## Bos taurus CAPN1, Calpain-1 catalytic subunit

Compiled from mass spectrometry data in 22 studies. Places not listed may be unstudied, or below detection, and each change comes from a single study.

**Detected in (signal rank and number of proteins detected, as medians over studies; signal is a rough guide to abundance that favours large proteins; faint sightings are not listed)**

* submandibular gland — rank 170 of 3100 (1 study)
* rumen epithelium — rank 170 of 3000 (1 study)
* milk somatic cells — rank 120 of 1500 (1 study)
* granulosa cells — rank 340 of 4100 (1 study)
* kidney — rank 590 of 5200 (1 study)
* arcuate nucleus — rank 570 of 4300 (1 study)
* blood serum — rank 180 of 400 (1 study)
* longissimus thoracis muscle — rank 240 of 600 (1 study)
* skeletal muscle — rank 310 of 940 (1 study)
* anterior pituitary — rank 670 of 3800 (1 study)
* MDBK cells — rank 820 of 3100 (1 study)
* MDBK cells (Bos taurus with Caprine alphaherpesvirus 1) — rank 860 of 3100 (1 study)
* corpus luteum — rank 660 of 1700 (1 study)
* endometrial epithelial cells — rank 750 of 1700 (1 study)
* myoblasts — rank 1400 of 4800 (1 study)
* blastocyst — rank 1100 of 2200 (2 studies, 1100 to 1200)
* cumulus cells — rank 1300 of 2100 (1 study)
* testis — rank 2000 of 4400 (1 study)

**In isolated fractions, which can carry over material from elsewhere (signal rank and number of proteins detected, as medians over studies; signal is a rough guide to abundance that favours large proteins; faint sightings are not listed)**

* endometrium, decellularized extracellular matrix — rank 410 of 1900 (1 study)
* blood serum, filter-retained particles — rank 300 of 1100 (1 study)
* uterine fluid, extracellular vesicles — rank 380 of 1600 (2 studies, 250 to 510)
* ovarian medulla, decellularized extracellular matrix — rank 440 of 2200 (1 study)
* oviduct, decellularized extracellular matrix — rank 480 of 2500 (1 study)
* ovarian cortex, decellularized extracellular matrix — rank 450 of 1900 (1 study)

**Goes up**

* conventional differentiation medium vs undifferentiated myoblasts in myoblast medium [primary bovine myoblast lines derived from skeletal muscle and expanded in culture]: 1.6-fold (n=2)